## MAPT – Microtubule-associated protein, Gallus gallus [A0A1D5NUN8]

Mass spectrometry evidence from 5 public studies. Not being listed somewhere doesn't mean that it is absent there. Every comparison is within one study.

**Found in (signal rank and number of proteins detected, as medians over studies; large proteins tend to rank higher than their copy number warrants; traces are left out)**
- DT40 cells; #880 of 5100 (2 studies, 690 to 1100)
- breast muscle; #680 of 1300 (1 study)
- bursa of Fabricius (Gallus gallus with Reticuloendotheliosis virus); #1500 of 5600 (1 study)

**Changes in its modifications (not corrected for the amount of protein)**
- S413+S417 phosphorylation (A0A1D5NUN8): chicken embryos (blastoderm) | diapause (cold storage at 16 °C for about a week) vs fresh | 1.4× higher (n=3)
- S413+S417 phosphorylation (A0A1D5NUN8): chicken embryos (blastoderm) | 4 h incubation at 37.8 °C vs diapause | 1.4× lower (n=3)
- S413+S417+S421 phosphorylation (A0A1D5NUN8): chicken embryos (blastoderm) | diapause (cold storage at 16 °C for about a week) vs fresh | 1.5× higher (n=3)
- S413+S417+S421 phosphorylation (A0A1D5NUN8): chicken embryos (blastoderm) | 4 h incubation at 37.8 °C vs diapause | 1.7× lower (n=3)
- S426+S433 phosphorylation (A0A1D5NUN8): chicken embryos (blastoderm) | diapause (cold storage at 16 °C for about a week) vs fresh | 1.5× higher (n=3)
- T279+S283 phosphorylation (A0A1D5NUN8): chicken embryos (blastoderm) | diapause (cold storage at 16 °C for about a week) vs fresh | 1.5× higher (n=3)
- T279+S283 phosphorylation (A0A1D5NUN8): chicken embryos (blastoderm) | 4 h incubation at 37.8 °C vs diapause | 1.3× lower (n=3)